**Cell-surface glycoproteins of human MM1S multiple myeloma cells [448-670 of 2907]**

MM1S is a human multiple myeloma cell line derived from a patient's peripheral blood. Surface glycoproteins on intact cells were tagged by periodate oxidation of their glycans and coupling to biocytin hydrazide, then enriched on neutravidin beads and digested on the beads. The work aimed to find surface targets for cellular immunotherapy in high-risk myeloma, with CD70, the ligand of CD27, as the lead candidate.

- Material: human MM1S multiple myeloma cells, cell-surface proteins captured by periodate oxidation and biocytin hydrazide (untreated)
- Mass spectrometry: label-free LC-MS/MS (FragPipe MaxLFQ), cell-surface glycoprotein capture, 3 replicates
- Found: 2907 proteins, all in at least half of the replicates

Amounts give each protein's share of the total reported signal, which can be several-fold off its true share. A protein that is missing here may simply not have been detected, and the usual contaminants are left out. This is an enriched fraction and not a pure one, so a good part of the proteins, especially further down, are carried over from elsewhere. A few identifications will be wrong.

rank	gene name	share (ppm)	detected in	known location
448	H2BC20P	410	3/3	nucleus and chromosome
449	YWHAZ	410	3/3	cytoplasm and melanosome
450	RPS12	410	3/3	cytoplasm and nucleus
451	FLNA	410	3/3	cytoplasm and cell cortex
452	IMMT	410	3/3	mitochondrion
453	ADAM10	400	3/3	cell membrane and Golgi
454	SLC16A1	400	3/3	cell membrane and basolateral cell membrane
455	ERP44	400	3/3	endoplasmic reticulum
456	TLN1	400	3/3	cell projection and ruffle membrane
457	SCAMP3	400	3/3	membrane
458	ARF6	400	3/3	cytoplasm and cytosol
459	LNPEP	400	3/3	cell membrane and secreted
460	PSMD14	400	3/3	
461	TRAM1	400	3/3	endoplasmic reticulum
462	LY9	400	3/3	membrane and cell membrane
463	CLPX	400	3/3	mitochondrion
464	SMC2	390	3/3	nucleus and cytoplasm
465	USP14	390	3/3	cytoplasm and cell membrane
466	CD99L2	390	3/3	cell membrane and cell junction
467	CSK	390	3/3	cytoplasm and cell membrane
468	EIF4A3	390	3/3	nucleus and cytoplasm
469	PRDX6	390	3/3	cytoplasm and lysosome
470	SRRM1	390	3/3	nucleus
471	SLC6A9	390	3/3	cell membrane
472	H1-5	390	3/3	nucleus and chromosome
473	PSME1	390	3/3	
474	GBF1	390	3/3	Golgi and endoplasmic reticulum
475	EIF3M	390	3/3	cytoplasm
476	RAB2A	390	3/3	endoplasmic reticulum and melanosome
477	FH	390	3/3	mitochondrion and cytoplasm
478	IPO9	390	3/3	cytoplasm and nucleus
479	SEC11A	380	3/3	endoplasmic reticulum
480	ACSL4	380	3/3	mitochondrion and peroxisome
481	CCR10	380	3/3	cell membrane
482	EIF3D	380	3/3	cytoplasm
483	XPOT	380	3/3	nucleus and cytoplasm
484	NSUN2	380	3/3	nucleus and nucleolus
485	APEX1	380	3/3	nucleus and nucleolus
486	CCT4	380	3/3	cytoplasm and melanosome
487	CORO7	380	3/3	Golgi and cytoplasmic vesicle
488	SLC7A1	380	3/3	cell membrane
489	CD99	370	3/3	membrane
490	NSDHL	370	3/3	endoplasmic reticulum and lipid droplet
491	DERL1	370	3/3	endoplasmic reticulum
492	MCM6	370	3/3	nucleus and chromosome
493	MRPL19	370	3/3	mitochondrion
494	SEC24C	370	3/3	cytoplasmic vesicle and copii-coated vesicle membrane
495	ARHGAP45	370	3/3	cytoplasm and cell projection
496	RARS1	370	3/3	cytoplasm and cytosol
497	YWHAB	370	3/3	cytoplasm and melanosome
498	SLC39A6	370	3/3	cell membrane and cell projection
499	MOGS	370	3/3	endoplasmic reticulum
500	SLC25A11	370	3/3	mitochondrion
501	PSMC3	370	3/3	cytoplasm and nucleus
502	EIF2AK2	370	3/3	cytoplasm and nucleus
503	SRRM2	370	3/3	nucleus
504	TPP2	360	3/3	cytoplasm and nucleus
505	CRACR2A	360	2/3	cytoplasm and cytoskeleton
506	PDCD11	360	3/3	nucleus and nucleolus
507	ZMPSTE24	360	3/3	endoplasmic reticulum and nucleus
508	TMC6	360	3/3	endoplasmic reticulum and Golgi
509	AIMP2	360	3/3	cytoplasm and cytosol
510	GPC4	360	3/3	cell membrane and secreted
511	U2AF1	360	3/3	nucleus
512	GALNT2	360	3/3	Golgi and secreted
513	SRP68	360	3/3	cytoplasm and nucleus
514	TAGLN2	360	3/3	
515	DYNC1H1	360	3/3	cytoplasm and cytoskeleton
516	ACAD9	360	3/3	mitochondrion
517	HSPH1	350	3/3	cytoplasm
518	FARSB	350	3/3	cytoplasm
519	FAM120A	350	3/3	cytoplasm and cell membrane
520	TSR1	350	3/3	nucleus and nucleolus
521	NME2	350	3/3	cytoplasm and cell projection
522	SLC19A1	350	3/3	cell membrane and apical cell membrane
523	ECH1	350	3/3	mitochondrion and peroxisome
524	APMAP	350	3/3	membrane
525	KDELR1	350	3/3	Golgi and cytoplasmic vesicle
526	HEXB	350	3/3	lysosome and cytoplasmic vesicle
527	MIF	350	3/3	secreted and cytoplasm
528	SRP14	350	3/3	cytoplasm
529	UBA5	350	3/3	cytoplasm and nucleus
530	UGGT1	350	3/3	endoplasmic reticulum
531	ERGIC2	350	3/3	endoplasmic reticulum and Golgi
532	LPXN	340	3/3	cytoplasm and cell junction
533	GPC6	340	3/3	cell membrane and secreted
534	FARSA	340	3/3	cytoplasm
535	BANF1	340	3/3	nucleus and chromosome
536	MYO18A	340	3/3	Golgi and cytoplasm
537	PSMD6	340	3/3	
538	MTA2	340	3/3	nucleus
539	SRPRA	340	3/3	endoplasmic reticulum
540	UFL1	340	3/3	endoplasmic reticulum and cytoplasm
541	USO1	340	3/3	cytoplasm and cytosol
542	RBM39	340	3/3	nucleus
543	CD300A	340	3/3	cell membrane
544	CCT5	340	3/3	cytoplasm and cytoskeleton
545	SAMM50	340	3/3	mitochondrion and cytoplasm
546	CCT6A	340	3/3	cytoplasm
547	CKAP4	340	3/3	endoplasmic reticulum and cell membrane
548	NCLN	340	3/3	endoplasmic reticulum
549	SEL1L	340	3/3	endoplasmic reticulum
550	PIGU	330	3/3	endoplasmic reticulum
551	SMPDL3B	330	3/3	secreted and cell membrane
552	HNRNPA0	330	3/3	nucleus
553	FKBP4	330	3/3	cytoplasm and cytosol
554	HNRNPL	330	3/3	nucleus and nucleoplasm
555	CD70	330	3/3	cell membrane
556	DHCR7	330	3/3	endoplasmic reticulum
557	CCT2	330	3/3	cytoplasm
558	CCT8	330	3/3	cytoplasm and cytoskeleton
559	SMC3	330	3/3	nucleus and chromosome
560	TRIM25	330	3/3	cytoplasm and stress granule
561	DNM2	330	3/3	cytoplasm and cytoskeleton
562	QARS1	330	3/3	cytoplasm and cytosol
563	EIF3E	330	3/3	cytoplasm and nucleus
564	MCM5	330	3/3	nucleus and chromosome
565	TARDBP	330	3/3	nucleus and cytoplasm
566	H1-10	330	3/3	nucleus and chromosome
567	PIGK	330	3/3	endoplasmic reticulum
568	IPO7	330	3/3	cytoplasm and nucleus
569	GCN1	330	3/3	cytoplasm
570	SQOR	330	3/3	mitochondrion
571	PTK2B	330	3/3	cytoplasm and perinuclear region
572	THOC2	330	3/3	nucleus and cytoplasm
573	EIF3L	320	3/3	cytoplasm
574	CD37	320	3/3	cell membrane
575	CAP1	320	3/3	cell membrane
576	FAS	320	3/3	cell membrane and membrane raft
577	ALDH18A1	320	3/3	mitochondrion
578	RBBP4	320	3/3	nucleus and chromosome
579	CDK2	320	3/3	cytoplasm and cytoskeleton
580	EIF3B	320	3/3	cytoplasm and stress granule
581	UQCRFS1	320	3/3	mitochondrion
582	SEMA4D	320	3/3	cell membrane
583	SLC12A6	320	3/3	cell membrane and basolateral cell membrane
584	PRMT1	320	3/3	nucleus and nucleoplasm
585	MPDU1	320	3/3	membrane
586	ELAVL1	320	3/3	cytoplasm and nucleus
587	ATP1B1	320	3/3	cell membrane and apical cell membrane
588	AHSA1	320	3/3	cytoplasm and cytosol
589	ATIC	320	3/3	cytoplasm and cytosol
590	SDHA	320	3/3	mitochondrion
591	TPI1	310	3/3	cytoplasm
592	MGAT1	310	3/3	Golgi and cytoplasm
593	SFPQ	310	3/3	nucleus and cytoplasm
594	SUB1	310	3/3	nucleus
595	ARHGDIB	310	3/3	cytoplasm and cytosol
596	IFI16	310	3/3	nucleus and cytoplasm
597	CD200R1	310	3/3	cell membrane and secreted
598	PIEZO1	310	3/3	endoplasmic reticulum and cell membrane
599	MCM4	310	3/3	nucleus and chromosome
600	ERAP1	310	3/3	endoplasmic reticulum
601	GNB2	310	3/3	cytoplasm and perinuclear region
602	ESAM	310	3/3	cell junction and adherens junction
603	SLC35B2	310	3/3	Golgi
604	TMEM30A	310	3/3	membrane and cell membrane
605	ERP29	310	3/3	endoplasmic reticulum and melanosome
606	PSMD1	310	3/3	
607	RPSA	310	3/3	cell membrane and cytoplasm
608	GAS6	310	3/3	secreted
609	ACTN4	310	3/3	nucleus and cytoplasm
610	FLOT2	310	3/3	cell membrane and membrane
611	LAX1	310	3/3	cell membrane
612	ECPAS	310	3/3	endoplasmic reticulum and endosome
613	RUVBL1	310	3/3	nucleus and nucleoplasm
614	TREML2	310	3/3	cell membrane
615	NUP133	300	3/3	nucleus and nuclear pore complex
616	PHGDH	300	3/3	
617	GTF2I	300	3/3	cytoplasm and nucleus
618	SNRPD2	300	3/3	cytoplasm and cytosol
619	TRIM28	300	3/3	nucleus
620	NAA15	300	3/3	cytoplasm and nucleus
621	DRG1	300	3/3	nucleus and cytoplasm
622	LY75	300	3/3	membrane
623	PRPF31	300	3/3	nucleus and cajal body
624	OTUB1	300	3/3	cytoplasm
625	LRRC59	300	3/3	microsome membrane and endoplasmic reticulum
626	PA2G4	300	3/3	cytoplasm and nucleus
627	SLC39A14	300	3/3	cell membrane and apical cell membrane
628	ERH	300	3/3	nucleus
629	BTN3A3	300	2/3	cell membrane
630	P2RX7	300	3/3	cell membrane
631	PKP2	300	3/3	nucleus and cell junction
632	SHMT2	300	3/3	mitochondrion and cytoplasm
633	TPM3	300	3/3	cytoplasm and cytoskeleton
634	ESYT1	300	3/3	endoplasmic reticulum and cell membrane
635	TIMM50	300	3/3	mitochondrion and nucleus
636	GOT2	290	3/3	mitochondrion and cell membrane
637	ARFGEF2	290	3/3	cytoplasm and membrane
638	FAM234A	290	3/3	membrane
639	MYL12A	290	3/3	
640	SSB	290	3/3	nucleus
641	DDX17	290	3/3	nucleus and nucleolus
642	FERMT3	290	3/3	cell projection and podosome
643	PON2	290	3/3	membrane
644	KPNA6	290	3/3	
645	AARS1	290	3/3	cytoplasm and nucleus
646	ILF3	290	3/3	nucleus and nucleolus
647	XPO7	290	3/3	cytoplasm and nucleus
648	HMGB2	290	3/3	nucleus and chromosome
649	SRPRB	290	3/3	endoplasmic reticulum
650	STAT2	290	3/3	cytoplasm and nucleus
651	GDI2	290	3/3	cytoplasm and membrane
652	PBXIP1	290	3/3	cytoplasm and cytoskeleton
653	LRRC8C	290	3/3	cell membrane and endoplasmic reticulum
654	TRIP13	290	3/3	
655	DCTN1	290	3/3	cytoplasm and cytoskeleton
656	EIF4G1	290	3/3	cytoplasm and nucleus
657	ERGIC3	290	3/3	endoplasmic reticulum and Golgi
658	TMC8	290	3/3	endoplasmic reticulum and Golgi
659	ENPP4	290	3/3	cell membrane
660	FKBP2	290	3/3	endoplasmic reticulum
661	BTN2A1	280	3/3	membrane
662	ECI1	280	3/3	mitochondrion
663	PSMC2	280	3/3	cytoplasm
664	PTPRG	280	3/3	membrane
665	CNDP2	280	3/3	cytoplasm
666	PMVK	280	3/3	cytoplasm and cytosol
667	ALG2	280	3/3	endoplasmic reticulum
668	BDH1	280	3/3	mitochondrion
669	MT-ND1	280	3/3	mitochondrion
670	STIM1	280	3/3	cell membrane and endoplasmic reticulum